**Mus musculus Ulk3 (Serine/threonine-protein kinase ULK3)**

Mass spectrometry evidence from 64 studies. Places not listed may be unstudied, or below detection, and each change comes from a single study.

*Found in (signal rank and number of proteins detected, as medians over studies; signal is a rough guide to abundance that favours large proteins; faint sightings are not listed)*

- midbrain | no. 2100 of 5100 (1 study)
- naive CD4+ T cells | no. 2000 of 4500 (1 study)
- spinal cord macrophages | no. 3200 of 8400 (1 study)
- heart left ventricle | no. 2500 of 5100 (1 study)
- prefrontal cortex | no. 3100 of 6200 (1 study)
- cytotoxic T cells | no. 3400 of 6800 (2 studies, 3200 to 3700)
- retina | no. 3600 of 6700 (4 studies, 2300 to 4100)
- striatum | no. 3700 of 7200 (4 studies, 1900 to 4800)
- thymus | no. 4000 of 8000 (1 study)
- spermatocytes | no. 3800 of 7000 (1 study)
- neural retina | no. 3600 of 6200 (2 studies, 3600 to 3700)
- thalamus | no. 4400 of 8800 (1 study)
- brain | no. 4000 of 7400 (9 studies, middle half 4000 to 4600)
- mini-oocytes | no. 3700 of 6000 (1 study)
- B cells | no. 3800 of 6000 (1 study)
- cerebral cortex | no. 4400 of 7800 (2 studies, 3800 to 4900)
- cortical neurons | no. 4300 of 7300 (2 studies, 3600 to 4900)
- splenic red pulp macrophages | no. 4000 of 6400 (1 study)
- Th2 cells | no. 4300 of 7200 (1 study)
- spinal cord | no. 4300 of 6900 (1 study)
- lymph node T cells | no. 4400 of 7000 (1 study)
- pancreatic islets | no. 4900 of 8500 (2 studies, 4300 to 5400)
- CD8+ T cells | no. 4500 of 6900 (2 studies, 4000 to 5000)
- hippocampus | no. 4500 of 6800 (5 studies, 3500 to 5000)
- cortex | no. 4500 of 6700 (1 study)
- NIH-3T3 cells | no. 4600 of 6800 (1 study)
- glomeruli | no. 5600 of 9700 (1 study)
- primary neurons | no. 5500 of 9200 (1 study)
- podocytes | no. 5000 of 7400 (1 study)
- liver | no. 5600 of 8600 (6 studies, 3300 to 7200)
- dorsal root ganglion | no. 5700 of 8800 (2 studies, 4800 to 6500)
- embryonic fibroblasts | no. 6000 of 8800 (1 study)
- kidney | no. 7300 of 11000 (1 study)

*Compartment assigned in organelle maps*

- cytoplasm | liver

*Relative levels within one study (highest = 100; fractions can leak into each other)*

- frontal cortex 100, olfactory bulb 83, hippocampus 80, tectum 78, down to cerebellum 43

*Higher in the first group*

- immortalized mouse embryonic fibroblasts; Clpp knockout plus Lonp1 knockdown vs control: quantified only in CLPP KO + LONP1 KD (n=3)
- immortalized mouse embryonic fibroblasts; Lonp1 siRNA knockdown vs non-targeting siRNA, both in Clpp knockout cells: quantified only in CLPP KO + LONP1 KD (n=3)
- mouse EPP2 pancreatic cancer cells with doxycycline-induced Cas9; Elp3 knockout vs control, both with 50 nM rapamycin: 1.6× (n=5)
- mouse EPP2 pancreatic cancer cells with doxycycline-induced Cas9; 50 nM rapamycin (40 h) vs DMSO in Ctu1 knockout cells: 1.6× (n=5)
- mouse EPP2 pancreatic cancer cells with doxycycline-induced Cas9; 50 nM rapamycin (40 h) vs DMSO in Elp3 knockout cells: 1.6× (n=5)
- heart tissue of mice; heterozygous Chchd10 mutant knock-in vs wild type: 1.6× (n=4)
- cytoplasmic fraction of livers from 3-month-old C57BL/6 mice; hepatocyte-specific Atg7 knockout vs control: 2.3×
- oocyte-like cells (mini-oocytes) induced in culture from mouse embryonic stem cells vs fully grown oocytes collected from ovaries of mice; 4F mini-oocytes (day 21) vs in vivo fully grown oocytes: 2.3× (n=3)
- oocyte-like cells (mini-oocytes) induced in culture from mouse embryonic stem cells vs fully grown oocytes collected from ovaries of mice; 8F mini-oocytes (day 21) vs in vivo fully grown oocytes: 2.2× (n=3)
- spleen of C57BL/6J mice; 4 weeks vs 1 week of age: quantified only in 4 weeks (n=10)

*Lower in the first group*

- primary B cells from mouse lymph nodes; activated vs naive: 2.5× (n=3)
- CD19+ B cells sorted from lymph nodes of adult C57BL/6 mice; LPS and IL-4 (24 h) vs naive: 1.5× (n=3)
- B cells purified from lymph nodes of adult C57BL/6 mice; anti-CD40 (40 h) vs naive: 1.8× (n=3)
- B cells purified from lymph nodes of adult C57BL/6 mice; anti-CD40 + IL-4 (40 h) vs naive: 2.8× (n=3)
- B cells purified from lymph nodes of adult C57BL/6 mice; anti-IgM (40 h) vs naive: 3.9× (n=3)
- B cells purified from lymph nodes of adult C57BL/6 mice; anti-IgM + anti-CD40 (40 h) vs naive: 2.7× (n=3); this study has 2 more such comparisons
- EpCAM+ colonic epithelial cells sorted from distal colon of C57BL/6 mice; wild-type C. rodentium-attached cells (6 dpi) vs uninfected: 1.5× (n=3)
- EpCAM+ colonic epithelial cells sorted from distal colon of C57BL/6 mice; CRM12 C. rodentium-attached cells (6 dpi) vs uninfected: 1.5× (n=3)
- sorted male germ cells from mouse testis; zygotene vs leptotene spermatocytes: 3.1× (n=3)
- sorted male germ cells from mouse testis; early pachytene vs zygotene spermatocytes: 2.1× (n=3)

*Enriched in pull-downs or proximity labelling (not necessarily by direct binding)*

- anti-HA pull-downs from immortalized mouse embryonic fibroblasts; LysoTag lysosome IP vs mock IP, wild-type VPS35: quantified only in WT lysosome IP (n=6)
- anti-HA pull-downs from immortalized mouse embryonic fibroblasts; LysoTag lysosome IP vs mock IP, VPS35 D620N: quantified only in D620N lysosome IP (n=6)

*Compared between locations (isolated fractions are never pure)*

- Mus musculus; cerebellum vs frontal cortex: 2.2× lower (n=8)